# Aedes aegypti ovary proteome shortly after egg-laying compared with egg retention [1-160 of 964]

Ovaries were taken from female Aedes aegypti within five hours after they laid their eggs, and were compared with ovaries from females holding mature eggs because no water for egg-laying had been offered. Post-laying females were also selected for renewed attraction to a human arm, a sign that they had completed the reproductive cycle. After laying, the ovary consists mainly of somatic tissue and the next, still immature follicles.

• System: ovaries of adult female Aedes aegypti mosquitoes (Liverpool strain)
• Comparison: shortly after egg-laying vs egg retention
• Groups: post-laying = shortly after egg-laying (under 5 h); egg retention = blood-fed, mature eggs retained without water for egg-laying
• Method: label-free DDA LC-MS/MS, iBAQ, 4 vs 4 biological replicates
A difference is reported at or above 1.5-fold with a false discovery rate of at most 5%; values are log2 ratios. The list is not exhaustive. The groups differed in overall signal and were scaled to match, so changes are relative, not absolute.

Of 1656 proteins compared, 465 were higher and 499 lower in “post-laying” than in “egg retention”.

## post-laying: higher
{"gene_or_accession": "XP_021713284.1", "description": "uncharacterized protein LOC5574048", "log2_ratio": "+8.6", "consistent_replicates": "4/4", "q": "2e-05"}
{"gene_or_accession": "XP_021708504.1", "description": "spectrin beta chain", "log2_ratio": "+8.3", "consistent_replicates": "4/4", "q": 0.0002}
{"gene_or_accession": "XP_021701900.1", "description": "acyl-CoA synthetase family member 2, mitochondrial", "log2_ratio": "+8.1", "consistent_replicates": "4/4", "q": 0.0005}
{"gene_or_accession": "XP_021707306.1", "description": "protein aubergine", "log2_ratio": "+8.1", "consistent_replicates": "4/4", "q": "6e-05"}
{"gene_or_accession": "XP_021699476.1", "description": "Y-box factor homolog", "log2_ratio": "+7.9", "consistent_replicates": "4/4", "q": "1e-05"}
{"gene_or_accession": "XP_021698459.1", "description": "zinc finger protein on ecdysone puffs isoform X2", "log2_ratio": "+7.0", "consistent_replicates": "4/4", "q": 0.0006}
{"gene_or_accession": "XP_021693289.1", "description": "heterogeneous nuclear ribonucleoprotein R isoform X15", "log2_ratio": "+7.0", "consistent_replicates": "4/4", "q": 0.01}
{"gene_or_accession": "XP_001653056.1", "description": "SAFB-like transcription modulator", "log2_ratio": "+6.8", "consistent_replicates": "4/4", "q": 0.002}
{"gene_or_accession": "XP_001659481.2", "description": "laminin subunit alpha", "log2_ratio": "+6.8", "consistent_replicates": "4/4", "q": "1e-05"}
{"gene_or_accession": "XP_021713427.1", "description": "twitchin isoform X2", "log2_ratio": "+6.1", "consistent_replicates": "4/4", "q": 0.004}
{"gene_or_accession": "XP_021709284.1", "description": "fasciclin-3 isoform X3", "log2_ratio": "+6.1", "consistent_replicates": "4/4", "q": "7e-05"}
{"gene_or_accession": "XP_011493543.2", "description": "esterase B1", "log2_ratio": "+6.1", "consistent_replicates": "4/4", "q": 0.0005}
{"gene_or_accession": "XP_021695353.1", "description": "laminin subunit gamma-1", "log2_ratio": "+6.0", "consistent_replicates": "4/4", "q": 0.0008}
{"gene_or_accession": "XP_021694171.1", "description": "protein lethal(2) giant larvae", "log2_ratio": "+5.9", "consistent_replicates": "4/4", "q": "7e-05"}
{"gene_or_accession": "XP_011493072.1", "description": "sodium/potassium-transporting ATPase subunit beta-2 isoform X1", "log2_ratio": "+5.6", "consistent_replicates": "4/4", "q": "6e-05"}
{"gene_or_accession": "XP_001653082.1", "description": "protein aubergine", "log2_ratio": "+5.6", "consistent_replicates": "4/4", "q": "8e-05"}
{"gene_or_accession": "XP_001658306.1", "description": "ATP-dependent RNA helicase WM6", "log2_ratio": "+5.5", "consistent_replicates": "4/4", "q": "8e-05"}
{"gene_or_accession": "XP_021709026.1", "description": "venom dipeptidyl peptidase 4 isoform X2", "log2_ratio": "+5.5", "consistent_replicates": "4/4", "q": 0.001}
{"gene_or_accession": "XP_001652180.1", "description": "probable serine/threonine-protein kinase DDB_G0282963", "log2_ratio": "+5.5", "consistent_replicates": "4/4", "q": 0.0004}
{"gene_or_accession": "XP_021706606.1", "description": "spectrin beta chain, non-erythrocytic 5", "log2_ratio": "+5.5", "consistent_replicates": "4/4", "q": 0.0009}
{"gene_or_accession": "XP_021698908.1", "description": "UPF0389 protein CG9231", "log2_ratio": "+5.4", "consistent_replicates": "4/4", "q": 0.003}
{"gene_or_accession": "XP_001659661.2", "description": "probable cytochrome P450 6a14", "log2_ratio": "+5.3", "consistent_replicates": "4/4", "q": "2e-05"}
{"gene_or_accession": "XP_021712992.1", "description": "glutamate dehydrogenase, mitochondrial isoform X2", "log2_ratio": "+5.2", "consistent_replicates": "4/4", "q": 0.0004}
{"gene_or_accession": "XP_021699210.1", "description": "spectrin alpha chain isoform X2", "log2_ratio": "+5.2", "consistent_replicates": "4/4", "q": "8e-05"}
{"gene_or_accession": "XP_001662345.2", "description": "uncharacterized protein LOC5576001", "log2_ratio": "+5.2", "consistent_replicates": "4/4", "q": 0.0006}
{"gene_or_accession": "XP_021705281.1", "description": "hrp65 protein isoform X1", "log2_ratio": "+5.2", "consistent_replicates": "4/4", "q": "8e-05"}
{"gene_or_accession": "XP_001657115.1", "description": "heterogeneous nuclear ribonucleoprotein M isoform X2", "log2_ratio": "+5.1", "consistent_replicates": "4/4", "q": "2e-05"}
{"gene_or_accession": "XP_021708388.1", "description": "laminin subunit beta-1", "log2_ratio": "+5.1", "consistent_replicates": "4/4", "q": 0.0002}
{"gene_or_accession": "XP_021710074.1", "description": "lamin Dm0", "log2_ratio": "+5.1", "consistent_replicates": "4/4", "q": "3e-05"}
{"gene_or_accession": "XP_001663545.1", "description": "serrate RNA effector molecule homolog isoform X5", "log2_ratio": "+5.0", "consistent_replicates": "4/4", "q": 0.0007}
{"gene_or_accession": "XP_021700107.1", "description": "heterogeneous nuclear ribonucleoprotein U", "log2_ratio": "+5.0", "consistent_replicates": "4/4", "q": 0.0006}
{"gene_or_accession": "XP_021693483.1", "description": "sodium/potassium-transporting ATPase subunit alpha isoform X3", "log2_ratio": "+4.9", "consistent_replicates": "4/4", "q": 0.0004}
{"gene_or_accession": "XP_021708817.1", "description": "protein 4.1 homolog isoform X2", "log2_ratio": "+4.9", "consistent_replicates": "4/4", "q": "5e-05"}
{"gene_or_accession": "XP_021709270.1", "description": "protein transport protein Sec31A isoform X4", "log2_ratio": "+4.9", "consistent_replicates": "4/4", "q": 0.0002}
{"gene_or_accession": "XP_001652673.1", "description": "cAMP-dependent protein kinase catalytic subunit", "log2_ratio": "+4.9", "consistent_replicates": "4/4", "q": 0.0007}
{"gene_or_accession": "XP_021696328.1", "description": "actin-binding LIM protein 2 isoform X4", "log2_ratio": "+4.7", "consistent_replicates": "4/4", "q": 0.0003}
{"gene_or_accession": "XP_001661250.1", "description": "peroxiredoxin-6", "log2_ratio": "+4.7", "consistent_replicates": "4/4", "q": 0.0002}
{"gene_or_accession": "XP_021696841.1", "description": "cytochrome b-c1 complex subunit 2, mitochondrial", "log2_ratio": "+4.7", "consistent_replicates": "4/4", "q": 0.03}
{"gene_or_accession": "XP_021701588.1", "description": "putative oxidoreductase GLYR1 homolog isoform X2", "log2_ratio": "+4.6", "consistent_replicates": "4/4", "q": "2e-05"}
{"gene_or_accession": "XP_021712234.1", "description": "cell division cycle and apoptosis regulator protein 1-like", "log2_ratio": "+4.5", "consistent_replicates": "4/4", "q": 0.003}
{"gene_or_accession": "XP_001657478.1", "description": "alkaline phosphatase 4", "log2_ratio": "+4.5", "consistent_replicates": "4/4", "q": "6e-05"}
{"gene_or_accession": "XP_021693696.1", "description": "kinesin heavy chain isoform X2", "log2_ratio": "+4.5", "consistent_replicates": "4/4", "q": 0.0002}
{"gene_or_accession": "XP_021704283.1", "description": "golgin subfamily A member 2", "log2_ratio": "+4.4", "consistent_replicates": "4/4", "q": 0.0004}
{"gene_or_accession": "XP_021697686.1", "description": "cAMP-dependent protein kinase type II regulatory subunit isoform X2", "log2_ratio": "+4.4", "consistent_replicates": "4/4", "q": 0.002}
{"gene_or_accession": "XP_021710674.1", "description": "sulfotransferase family cytosolic 1B member 1", "log2_ratio": "+4.4", "consistent_replicates": "4/4", "q": "7e-05"}
{"gene_or_accession": "XP_021700195.1", "description": "dopamine N-acetyltransferase isoform X2", "log2_ratio": "+4.4", "consistent_replicates": "4/4", "q": 0.02}
{"gene_or_accession": "XP_001657837.1", "description": "serine/arginine-rich splicing factor 1A", "log2_ratio": "+4.4", "consistent_replicates": "4/4", "q": 0.002}
{"gene_or_accession": "XP_021712449.1", "description": "histone H3-like, partial", "log2_ratio": "+4.3", "consistent_replicates": "4/4", "q": "1e-05"}
{"gene_or_accession": "XP_021708081.1", "description": "fumarate hydratase, mitochondrial isoform X3", "log2_ratio": "+4.3", "consistent_replicates": "4/4", "q": 0.002}
{"gene_or_accession": "XP_001652945.1", "description": "protein argonaute-3", "log2_ratio": "+4.3", "consistent_replicates": "4/4", "q": 0.0005}
{"gene_or_accession": "XP_001651217.2", "description": "sorting nexin-2", "log2_ratio": "+4.2", "consistent_replicates": "4/4", "q": "6e-05"}
{"gene_or_accession": "XP_021704340.1", "description": "ankyrin repeat domain-containing protein 13D isoform X1", "log2_ratio": "+4.2", "consistent_replicates": "4/4", "q": "7e-05"}
{"gene_or_accession": "XP_021712926.1", "description": "histone H1-like", "log2_ratio": "+4.1", "consistent_replicates": "4/4", "q": 0.0008}
{"gene_or_accession": "XP_001656772.1", "description": "sorting nexin lst-4", "log2_ratio": "+4.1", "consistent_replicates": "4/4", "q": 0.0002}
{"gene_or_accession": "XP_021705025.1", "description": "histone H1-like", "log2_ratio": "+4.1", "consistent_replicates": "4/4", "q": "3e-05"}
{"gene_or_accession": "XP_001661825.1", "description": "importin subunit alpha-3", "log2_ratio": "+4.0", "consistent_replicates": "4/4", "q": 0.0002}
{"gene_or_accession": "XP_021706761.1", "description": "cysteine sulfinic acid decarboxylase", "log2_ratio": "+4.0", "consistent_replicates": "4/4", "q": 0.0003}
{"gene_or_accession": "XP_021697769.1", "description": "dosage compensation regulator", "log2_ratio": "+4.0", "consistent_replicates": "4/4", "q": 0.003}
{"gene_or_accession": "XP_021694821.1", "description": "uridine phosphorylase 1 isoform X2", "log2_ratio": "+4.0", "consistent_replicates": "4/4", "q": 0.007}
{"gene_or_accession": "XP_001650547.1", "description": "glycogen synthase kinase-3 beta isoform X2", "log2_ratio": "+4.0", "consistent_replicates": "4/4", "q": 0.0004}
{"gene_or_accession": "XP_021705796.1", "description": "trehalase isoform X3", "log2_ratio": "+4.0", "consistent_replicates": "4/4", "q": "6e-05"}
{"gene_or_accession": "XP_021696281.1", "description": "serine/threonine-protein phosphatase 6 regulatory subunit 3", "log2_ratio": "+3.9", "consistent_replicates": "4/4", "q": 0.005}
{"gene_or_accession": "XP_021706571.1", "description": "histone H2A-like", "log2_ratio": "+3.9", "consistent_replicates": "4/4", "q": 0.0001}

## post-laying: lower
{"id": "XP_021695286.1", "description": "mucin-2-like", "log2_ratio": -8.9, "consistent_replicates": "2/2", "q": 0.0004}
{"id": "XP_021705808.1", "description": "serine/arginine repetitive matrix protein 2-like isoform X3", "log2_ratio": -8.6, "consistent_replicates": "2/2", "q": "2e-05"}
{"id": "XP_001663218.2", "description": "vitelline membrane protein 15a-1", "log2_ratio": -7.8, "consistent_replicates": "4/4", "q": 0.0001}
{"id": "XP_021696763.1", "description": "protein yellow isoform X2", "log2_ratio": -7.6, "consistent_replicates": "2/2", "q": "1e-05"}
{"id": "XP_021703472.1", "description": "angiotensin-converting enzyme", "log2_ratio": -7.6, "consistent_replicates": "4/4", "q": 0.0001}
{"id": "XP_001651406.2", "description": "heat shock protein 67B2", "log2_ratio": -7.5, "consistent_replicates": "2/2", "q": 0.0009}
{"id": "XP_021694355.1", "description": "uncharacterized protein LOC110674428", "log2_ratio": -7.4, "consistent_replicates": "2/2", "q": "5e-05"}
{"id": "XP_001652055.1", "description": "vitellogenic carboxypeptidase-like", "log2_ratio": -7.1, "consistent_replicates": "4/4", "q": 0.0002}
{"id": "XP_001663495.1", "description": "protein lethal(2)essential for life", "log2_ratio": -7.0, "consistent_replicates": "4/4", "q": 0.0004}
{"id": "XP_001656921.2", "description": "general odorant-binding protein 45-like", "log2_ratio": -6.9, "consistent_replicates": "3/3", "q": 0.0006}
{"id": "XP_001660443.2", "description": "exocyst complex component 7", "log2_ratio": -6.9, "consistent_replicates": "3/3", "q": "8e-05"}
{"id": "XP_021701616.1", "description": "carnitine O-palmitoyltransferase 2, mitochondrial", "log2_ratio": -6.7, "consistent_replicates": "2/2", "q": 0.0005}
{"id": "XP_021698338.1", "description": "tubulin alpha-8 chain", "log2_ratio": -6.6, "consistent_replicates": "2/2", "q": 0.0008}
{"id": "XP_021697410.1", "description": "putative serine protease F56F10.1", "log2_ratio": -6.6, "consistent_replicates": "4/4", "q": "8e-05"}
{"id": "XP_021697287.1", "description": "vitelline membrane protein 15a-3-like", "log2_ratio": -6.6, "consistent_replicates": "3/3", "q": "6e-05"}
{"id": "XP_021712253.1", "description": "putative defense protein Hdd11-like", "log2_ratio": -6.4, "consistent_replicates": "2/2", "q": 0.002}
{"id": "XP_001663145.1", "description": "importin subunit alpha", "log2_ratio": -6.4, "consistent_replicates": "2/2", "q": 0.003}
{"id": "XP_001653891.1", "description": "cathepsin B-like cysteine proteinase 3", "log2_ratio": -6.3, "consistent_replicates": "4/4", "q": 0.0001}
{"id": "XP_001648436.1", "description": "MD-2-related lipid-recognition protein", "log2_ratio": -6.2, "consistent_replicates": "4/4", "q": "3e-05"}
{"id": "XP_021700731.1", "description": "jmjC domain-containing protein 7", "log2_ratio": -6.2, "consistent_replicates": "2/2", "q": 0.002}
{"id": "XP_021698133.1", "description": "laccase-1 isoform X1", "log2_ratio": -6.1, "consistent_replicates": "3/3", "q": "1e-05"}
{"id": "XP_001657506.2", "description": "vitellogenin-A1-like", "log2_ratio": -6.1, "consistent_replicates": "4/4", "q": 0.0009}
{"id": "XP_021703267.1", "description": "ejaculatory bulb-specific protein 3 isoform X1", "log2_ratio": -6.1, "consistent_replicates": "4/4", "q": "2e-05"}
{"id": "XP_001649030.2", "description": "chorion peroxidase", "log2_ratio": -6.1, "consistent_replicates": "4/4", "q": "6e-05"}
{"id": "XP_001648263.1", "description": "aromatic-L-amino-acid decarboxylase isoform X2", "log2_ratio": -6.0, "consistent_replicates": "4/4", "q": "3e-05"}
{"id": "XP_001657509.1", "description": "vitellogenin-A1-like", "log2_ratio": -6.0, "consistent_replicates": "4/4", "q": 0.0005}
{"id": "XP_001660818.2", "description": "vitellogenin-A1", "log2_ratio": -5.9, "consistent_replicates": "4/4", "q": 0.0006}
{"id": "XP_001658066.2", "description": "protein yellow", "log2_ratio": -5.8, "consistent_replicates": "4/4", "q": "1e-05"}
{"id": "XP_021699380.1", "description": "phenoloxidase 2", "log2_ratio": -5.8, "consistent_replicates": "4/4", "q": 0.0001}
{"id": "XP_001659010.1", "description": "uncharacterized protein LOC5570231", "log2_ratio": -5.8, "consistent_replicates": "3/3", "q": 0.0006}
{"id": "XP_021695635.1", "description": "midasin", "log2_ratio": -5.7, "consistent_replicates": "4/4", "q": "8e-05"}
{"id": "XP_001652887.1", "description": "uncharacterized protein LOC5569606", "log2_ratio": -5.5, "consistent_replicates": "4/4", "q": 0.0001}
{"id": "XP_021697439.1", "description": "nuclear mitotic apparatus protein 1 isoform X4", "log2_ratio": -5.4, "consistent_replicates": "4/4", "q": "6e-05"}
{"id": "XP_001658058.1", "description": "lipid storage droplets surface-binding protein 2", "log2_ratio": -5.3, "consistent_replicates": "4/4", "q": "7e-05"}
{"id": "XP_021710733.1", "description": "mucin-5AC-like", "log2_ratio": -5.3, "consistent_replicates": "3/3", "q": 0.0002}
{"id": "XP_001654133.2", "description": "carboxypeptidase B", "log2_ratio": -5.2, "consistent_replicates": "4/4", "q": 0.0002}
{"id": "XP_021709840.1", "description": "polyadenylate-binding protein-interacting protein 1 isoform X3", "log2_ratio": -5.2, "consistent_replicates": "4/4", "q": "2e-05"}
{"id": "XP_021712857.1", "description": "negative elongation factor A", "log2_ratio": -5.2, "consistent_replicates": "2/2", "q": 0.01}
{"id": "XP_001657176.1", "description": "J domain-containing protein CG6693", "log2_ratio": -5.2, "consistent_replicates": "4/4", "q": "1e-05"}
{"id": "XP_021703511.1", "description": "lysosomal alpha-mannosidase isoform X2", "log2_ratio": -5.2, "consistent_replicates": "4/4", "q": "1e-05"}
{"id": "XP_001661185.1", "description": "uncharacterized protein LOC5574113", "log2_ratio": -5.2, "consistent_replicates": "2/2", "q": "9e-05"}
{"id": "XP_001647959.1", "description": "pacifastin-like protease inhibitor cvp4", "log2_ratio": -5.2, "consistent_replicates": "4/4", "q": "1e-05"}
{"id": "XP_001652056.2", "description": "vitellogenic carboxypeptidase", "log2_ratio": -5.1, "consistent_replicates": "4/4", "q": "2e-05"}
{"id": "XP_021698923.1", "description": "probable RNA helicase armi", "log2_ratio": -5.1, "consistent_replicates": "4/4", "q": 0.0002}
{"id": "XP_001648938.1", "description": "soma ferritin", "log2_ratio": -5.0, "consistent_replicates": "2/2", "q": 0.004}
{"id": "XP_001660754.1", "description": "ejaculatory bulb-specific protein 3", "log2_ratio": -4.9, "consistent_replicates": "3/3", "q": 0.0002}
{"id": "XP_001660865.1", "description": "calcineurin subunit B type 2", "log2_ratio": -4.8, "consistent_replicates": "4/4", "q": 0.0002}
{"id": "XP_021708572.1", "description": "histidine-rich glycoprotein, partial", "log2_ratio": -4.8, "consistent_replicates": "2/2", "q": 0.0001}
{"id": "XP_001651817.1", "description": "histone acetyltransferase type B catalytic subunit", "log2_ratio": -4.7, "consistent_replicates": "4/4", "q": "1e-05"}
{"id": "XP_021701704.1", "description": "stathmin-1-A isoform X2", "log2_ratio": -4.7, "consistent_replicates": "4/4", "q": "4e-06"}
{"id": "XP_001654772.1", "description": "superoxide dismutase", "log2_ratio": -4.6, "consistent_replicates": "4/4", "q": "4e-06"}
{"id": "XP_001661381.1", "description": "uncharacterized protein LOC5574346", "log2_ratio": -4.6, "consistent_replicates": "3/3", "q": 0.0005}
{"id": "XP_021693345.1", "description": "soma ferritin", "log2_ratio": -4.6, "consistent_replicates": "4/4", "q": "4e-05"}
{"id": "XP_001652732.2", "description": "ferritin subunit isoform X2", "log2_ratio": -4.6, "consistent_replicates": "4/4", "q": "1e-05"}
{"id": "XP_011493633.2", "description": "farnesol dehydrogenase-like", "log2_ratio": -4.5, "consistent_replicates": "4/4", "q": "2e-05"}
{"id": "XP_021705979.1", "description": "uncharacterized protein LOC5576268", "log2_ratio": -4.4, "consistent_replicates": "4/4", "q": "1e-05"}
{"id": "XP_021696839.1", "description": "succinyl-CoA:3-ketoacid coenzyme A transferase 1, mitochondrial isoform X2", "log2_ratio": -4.4, "consistent_replicates": "4/4", "q": 0.002}
{"id": "XP_001654675.1", "description": "glutathione S-transferase 1", "log2_ratio": -4.4, "consistent_replicates": "2/2", "q": 0.002}
{"id": "XP_001659779.1", "description": "prolyl endopeptidase", "log2_ratio": -4.3, "consistent_replicates": "4/4", "q": "1e-05"}
{"id": "XP_001656211.1", "description": "CD2 antigen cytoplasmic tail-binding protein 2 homolog isoform X1", "log2_ratio": -4.3, "consistent_replicates": "4/4", "q": "7e-05"}
{"id": "XP_001662676.2", "description": "putative pterin-4-alpha-carbinolamine dehydratase", "log2_ratio": -4.3, "consistent_replicates": "4/4", "q": "1e-05"}
{"id": "XP_001654814.1", "description": "soma ferritin", "log2_ratio": -4.2, "consistent_replicates": "4/4", "q": "1e-05"}
{"id": "XP_001662326.1", "description": "aminopeptidase N", "log2_ratio": -4.2, "consistent_replicates": "2/2", "q": 0.001}

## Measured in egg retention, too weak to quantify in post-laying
{"gene_or_accession": "XP_021695306.1", "description": "carboxypeptidase Y-like", "replicates_detected": "4/4"}
{"gene_or_accession": "XP_021709553.1", "description": "uncharacterized protein LOC5571088 isoform X2", "replicates_detected": "4/4"}
{"gene_or_accession": "XP_021707836.1", "description": "uncharacterized protein LOC110678789", "replicates_detected": "4/4"}
{"gene_or_accession": "XP_021706414.1", "description": "cathepsin M, partial", "replicates_detected": "4/4"}
{"gene_or_accession": "XP_001648935.2", "description": "general odorant-binding protein 99b", "replicates_detected": "4/4"}
{"gene_or_accession": "XP_001648366.2", "description": "aladin", "replicates_detected": "4/4"}
{"gene_or_accession": "XP_001661225.1", "description": "tryptase isoform X1", "replicates_detected": "4/4"}
{"gene_or_accession": "XP_001650672.2", "description": "snurportin-1", "replicates_detected": "4/4"}
{"gene_or_accession": "XP_001649286.1", "description": "cyclin-dependent kinases regulatory subunit", "replicates_detected": "4/4"}
{"gene_or_accession": "XP_001651375.2", "description": "uncharacterized protein LOC5566962", "replicates_detected": "4/4"}
{"gene_or_accession": "XP_021695534.1", "description": "protein henna isoform X1", "replicates_detected": "4/4"}
{"gene_or_accession": "XP_001655719.1", "description": "general odorant-binding protein 56d", "replicates_detected": "4/4"}
{"gene_or_accession": "XP_001657671.1", "description": "omega-amidase NIT2", "replicates_detected": "4/4"}
{"gene_or_accession": "XP_021697847.1", "description": "uncharacterized protein LOC5576549", "replicates_detected": "4/4"}
{"gene_or_accession": "XP_001653400.2", "description": "uncharacterized protein LOC5570921", "replicates_detected": "4/4"}
{"gene_or_accession": "XP_001654399.1", "description": "ribonuclease H2 subunit C", "replicates_detected": "4/4"}
{"gene_or_accession": "XP_001655727.2", "description": "tryptase", "replicates_detected": "4/4"}
{"gene_or_accession": "XP_001647955.1", "description": "C-type lectin 37Da", "replicates_detected": "4/4"}
{"gene_or_accession": "XP_001656233.2", "description": "endochitinase", "replicates_detected": "4/4"}
{"gene_or_accession": "XP_021712295.1", "description": "bolA-like protein DDB_G0274169", "replicates_detected": "4/4"}
{"gene_or_accession": "XP_021695644.1", "description": "uncharacterized protein LOC5578209", "replicates_detected": "4/4"}
{"gene_or_accession": "XP_001659861.2", "description": "uncharacterized protein LOC5571717", "replicates_detected": "4/4"}
{"gene_or_accession": "XP_021706305.1", "description": "glutamic acid-rich protein", "replicates_detected": "4/4"}
{"gene_or_accession": "XP_001652516.1", "description": "mitochondrial uncoupling protein 2", "replicates_detected": "4/4"}
{"gene_or_accession": "XP_021707815.1", "description": "uncharacterized protein LOC110678777", "replicates_detected": "4/4"}
{"gene_or_accession": "XP_001663385.2", "description": "triokinase/FMN cyclase", "replicates_detected": "4/4"}
{"gene_or_accession": "XP_021698931.1", "description": "uncharacterized protein LOC5566023", "replicates_detected": "4/4"}
{"gene_or_accession": "XP_001660017.2", "description": "putative helicase mov-10-B.1 isoform X2", "replicates_detected": "4/4"}
{"gene_or_accession": "XP_021703782.1", "description": "stress-activated protein kinase JNK isoform X2", "replicates_detected": "4/4"}
{"gene_or_accession": "XP_001648459.2", "description": "uncharacterized protein LOC5564122", "replicates_detected": "4/4"}
{"gene_or_accession": "XP_001648121.2", "description": "uncharacterized protein LOC5579808", "replicates_detected": "4/4"}
{"gene_or_accession": "XP_021695997.1", "description": "proteoglycan 4 isoform X1", "replicates_detected": "4/4"}
{"gene_or_accession": "XP_021696388.1", "description": "serine-rich adhesin for platelets isoform X8", "replicates_detected": "4/4"}
{"gene_or_accession": "XP_001655038.2", "description": "protein Aatf", "replicates_detected": "4/4"}

Yolk and eggshell proteins such as vitellogenin-A1, vitelline membrane proteins, chorion peroxidase, protein yellow and phenoloxidase 2 fall sharply, as expected once the mature eggs have been laid. Proteins of the remaining tissue rise in relative terms: basement-membrane laminins, spectrins, twitchin and tropomyosin of the ovarian sheath, and germline RNA regulators such as aubergine and Y-box factor. Much of this difference reflects the loss of the eggs rather than new synthesis.